Title: Amyloid beta protein binding family B member 1 (APBB1) in Felis catus

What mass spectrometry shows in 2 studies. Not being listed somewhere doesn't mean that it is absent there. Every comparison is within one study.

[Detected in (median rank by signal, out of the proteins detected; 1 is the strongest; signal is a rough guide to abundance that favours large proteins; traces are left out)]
* connective tissue | #150 of 1800 (1 study)
* adipose tissue | #150 of 350 (1 study)
* oocytes | #850 of 3200 (1 study)